== Coq9 (Ubiquinone biosynthesis protein), Mesocricetus auratus [A0A1U7QTA3] ==

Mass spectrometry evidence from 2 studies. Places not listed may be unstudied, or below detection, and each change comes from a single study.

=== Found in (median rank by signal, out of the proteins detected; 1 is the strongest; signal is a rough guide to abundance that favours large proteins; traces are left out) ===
BHK-21 cells | rank 1300 of 7000 (1 study)
inferior colliculus | rank 2500 of 5000 (1 study)

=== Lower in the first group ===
hamster BHK-21 fibroblast cells; 4 °C cold exposure vs 37 °C: 1.4× (n=4)